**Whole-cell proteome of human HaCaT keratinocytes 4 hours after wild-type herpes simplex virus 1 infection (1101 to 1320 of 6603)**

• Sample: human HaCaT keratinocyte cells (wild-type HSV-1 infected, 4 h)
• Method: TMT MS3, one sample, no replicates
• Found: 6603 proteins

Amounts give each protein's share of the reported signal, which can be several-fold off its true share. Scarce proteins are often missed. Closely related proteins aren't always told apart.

| rank | gene name | amount (%) |
| --- | --- | --- |
| 1101 | PLXNB2 | 0.023 |
| 1102 | NAXE | 0.023 |
| 1103 | NUP88 | 0.023 |
| 1104 | FBL | 0.023 |
| 1105 | SRCAP | 0.023 |
| 1106 | SUPT5H | 0.023 |
| 1107 | P4HA1 | 0.023 |
| 1108 | HPRT1 | 0.023 |
| 1109 | C12orf57 | 0.023 |
| 1110 | RTF2 | 0.023 |
| 1111 | RPLP2 | 0.023 |
| 1112 | DLG1 | 0.023 |
| 1113 | CDH1 | 0.023 |
| 1114 | NUP107 | 0.023 |
| 1115 | SORD | 0.023 |
| 1116 | MTHFD1L | 0.023 |
| 1117 | PPID | 0.023 |
| 1118 | NHERF1 | 0.023 |
| 1119 | SPEN | 0.023 |
| 1120 | XRN1 | 0.023 |
| 1121 | CDC73 | 0.023 |
| 1122 | MYL6B | 0.023 |
| 1123 | SEPTIN7 | 0.022 |
| 1124 | YLPM1 | 0.022 |
| 1125 | RPL22 | 0.022 |
| 1126 | PMPCA | 0.022 |
| 1127 | ARPC3 | 0.022 |
| 1128 | BAIAP2L1 | 0.022 |
| 1129 | PTCD3 | 0.022 |
| 1130 | NEMF | 0.022 |
| 1131 | CTPS1 | 0.022 |
| 1132 | PPP5C | 0.022 |
| 1133 | MBD2 | 0.022 |
| 1134 | HARS1 | 0.022 |
| 1135 | REXO4 | 0.022 |
| 1136 | EHD2 | 0.022 |
| 1137 | PARP4 | 0.022 |
| 1138 | RBM4 | 0.022 |
| 1139 | CEBPZ | 0.022 |
| 1140 | SART3 | 0.022 |
| 1141 | DNAJC3 | 0.022 |
| 1142 | PKN2 | 0.022 |
| 1143 | JPT1 | 0.022 |
| 1144 | COL17A1 | 0.022 |
| 1145 | GNL2 | 0.022 |
| 1146 | POLR1C | 0.022 |
| 1147 | NT5C3A | 0.022 |
| 1148 | SLC4A1AP | 0.022 |
| 1149 | PCM1 | 0.022 |
| 1150 | BMS1 | 0.022 |
| 1151 | PDLIM7 | 0.022 |
| 1152 | DHX29 | 0.022 |
| 1153 | RPS8 | 0.022 |
| 1154 | SUCLG2 | 0.022 |
| 1155 | PPP6R3 | 0.022 |
| 1156 | RAC1 | 0.022 |
| 1157 | TUT7 | 0.022 |
| 1158 | SEC23B | 0.022 |
| 1159 | CSNK1A1 | 0.022 |
| 1160 | COG3 | 0.022 |
| 1161 | LRBA | 0.022 |
| 1162 | CIRBP | 0.022 |
| 1163 | RPS15A | 0.022 |
| 1164 | ATP5PD | 0.022 |
| 1165 | KIF13B | 0.022 |
| 1166 | NUCB1 | 0.022 |
| 1167 | SPATS2L | 0.022 |
| 1168 | CMPK1 | 0.022 |
| 1169 | TRIM16 | 0.022 |
| 1170 | RTRAF | 0.022 |
| 1171 | ADNP | 0.022 |
| 1172 | ATP6V1C1 | 0.022 |
| 1173 | DYNLL1 | 0.022 |
| 1174 | CPSF1 | 0.022 |
| 1175 | SMCHD1 | 0.022 |
| 1176 | ASPH | 0.022 |
| 1177 | GPS1 | 0.022 |
| 1178 | EXOC7 | 0.022 |
| 1179 | POLDIP3 | 0.021 |
| 1180 | RRM2 | 0.021 |
| 1181 | BCAS2 | 0.021 |
| 1182 | UQCRC1 | 0.021 |
| 1183 | ALDH4A1 | 0.021 |
| 1184 | GLO1 | 0.021 |
| 1185 | DLAT | 0.021 |
| 1186 | PXN | 0.021 |
| 1187 | MYO5B | 0.021 |
| 1188 | AHCYL2 | 0.021 |
| 1189 | SLC25A3 | 0.021 |
| 1190 | RBM15 | 0.021 |
| 1191 | OSBP | 0.021 |
| 1192 | PMM2 | 0.021 |
| 1193 | TXNRD1 | 0.021 |
| 1194 | DDX47 | 0.021 |
| 1195 | RAB14 | 0.021 |
| 1196 | CEP170 | 0.021 |
| 1197 | ZW10 | 0.021 |
| 1198 | POLE | 0.021 |
| 1199 | UCHL5 | 0.021 |
| 1200 | HDAC1 | 0.021 |
| 1201 | INPP4B | 0.021 |
| 1202 | CCDC6 | 0.021 |
| 1203 | RPRD2 | 0.021 |
| 1204 | RTF1 | 0.021 |
| 1205 | CHMP2B | 0.021 |
| 1206 | DNAJB11 | 0.021 |
| 1207 | DIAPH3 | 0.021 |
| 1208 | CHMP1A | 0.021 |
| 1209 | KLC2 | 0.021 |
| 1210 | GBF1 | 0.021 |
| 1211 | ASNS | 0.021 |
| 1212 | SUPV3L1 | 0.021 |
| 1213 | RMDN1 | 0.021 |
| 1214 | LYAR | 0.021 |
| 1215 | H3C1 | 0.021 |
| 1216 | HEATR3 | 0.021 |
| 1217 | KNTC1 | 0.021 |
| 1218 | LRRC40 | 0.021 |
| 1219 | IDH3B | 0.021 |
| 1220 | STXBP2 | 0.021 |
| 1221 | ATP1B3 | 0.021 |
| 1222 | FAT1 | 0.021 |
| 1223 | RFC1 | 0.021 |
| 1224 | NXF1 | 0.021 |
| 1225 | FARSA | 0.021 |
| 1226 | USP15 | 0.021 |
| 1227 | RRP1 | 0.021 |
| 1228 | EIF2B1 | 0.021 |
| 1229 | NUDT5 | 0.021 |
| 1230 | DNAJC2 | 0.021 |
| 1231 | NHSL3 | 0.021 |
| 1232 | SGTA | 0.021 |
| 1233 | WAPL | 0.021 |
| 1234 | SMS | 0.021 |
| 1235 | CDK1 | 0.021 |
| 1236 | WDR44 | 0.021 |
| 1237 | WASHC2A | 0.021 |
| 1238 | DOCK7 | 0.021 |
| 1239 | SOD1 | 0.021 |
| 1240 | CDC27 | 0.021 |
| 1241 | PBRM1 | 0.021 |
| 1242 | SUPT6H | 0.021 |
| 1243 | SRM | 0.021 |
| 1244 | PPIL1 | 0.02 |
| 1245 | GPKOW | 0.02 |
| 1246 | MRPS7 | 0.02 |
| 1247 | HIBADH | 0.02 |
| 1248 | GALNT2 | 0.02 |
| 1249 | UBE2I | 0.02 |
| 1250 | VSNL1 | 0.02 |
| 1251 | PDHB | 0.02 |
| 1252 | COG4 | 0.02 |
| 1253 | THBS1 | 0.02 |
| 1254 | STAG2 | 0.02 |
| 1255 | TSFM | 0.02 |
| 1256 | TXNDC12 | 0.02 |
| 1257 | RNF213 | 0.02 |
| 1258 | SEPTIN10 | 0.02 |
| 1259 | CNP | 0.02 |
| 1260 | PPIF | 0.02 |
| 1261 | SBDS | 0.02 |
| 1262 | AQR | 0.02 |
| 1263 | RAB5C | 0.02 |
| 1264 | FECH | 0.02 |
| 1265 | RPS4Y2 | 0.02 |
| 1266 | NUP188 | 0.02 |
| 1267 | USP24 | 0.02 |
| 1268 | FAM83B | 0.02 |
| 1269 | UPF2 | 0.02 |
| 1270 | ARPC1B | 0.02 |
| 1271 | ATP2B4 | 0.02 |
| 1272 | PBK | 0.02 |
| 1273 | ZNF185 | 0.02 |
| 1274 | ATP6V1E1 | 0.02 |
| 1275 | PSMD4 | 0.02 |
| 1276 | EXOC4 | 0.02 |
| 1277 | SNAP29 | 0.02 |
| 1278 | PHIP | 0.02 |
| 1279 | CDC42BPB | 0.02 |
| 1280 | ERLIN1 | 0.02 |
| 1281 | HMGCS1 | 0.02 |
| 1282 | UTP6 | 0.02 |
| 1283 | CTNNB1 | 0.02 |
| 1284 | NAA25 | 0.02 |
| 1285 | TIMM44 | 0.02 |
| 1286 | BCAR1 | 0.02 |
| 1287 | PTGES3 | 0.02 |
| 1288 | RRP1B | 0.02 |
| 1289 | PRDX3 | 0.02 |
| 1290 | CLASP2 | 0.02 |
| 1291 | NUFIP2 | 0.02 |
| 1292 | KIF20B | 0.02 |
| 1293 | NCAPH | 0.02 |
| 1294 | CC2D1A | 0.02 |
| 1295 | ARF6 | 0.02 |
| 1296 | CSNK2B | 0.02 |
| 1297 | LGALS1 | 0.02 |
| 1298 | SDHA | 0.02 |
| 1299 | ZNF207 | 0.02 |
| 1300 | ZC3H4 | 0.02 |
| 1301 | PPP2R1B | 0.02 |
| 1302 | PPFIBP1 | 0.02 |
| 1303 | RAB1A | 0.02 |
| 1304 | PSMD13 | 0.02 |
| 1305 | CRYZ | 0.02 |
| 1306 | LARP4 | 0.02 |
| 1307 | DNMBP | 0.02 |
| 1308 | PDPR | 0.02 |
| 1309 | CHTOP | 0.02 |
| 1310 | ZC3H15 | 0.02 |
| 1311 | ATP2B1 | 0.02 |
| 1312 | GORASP2 | 0.02 |
| 1313 | PLAA | 0.02 |
| 1314 | EML4 | 0.02 |
| 1315 | RAE1 | 0.02 |
| 1316 | STXBP3 | 0.02 |
| 1317 | WASF2 | 0.02 |
| 1318 | ENSA | 0.02 |
| 1319 | MTA1 | 0.02 |
| 1320 | RPS23 | 0.019 |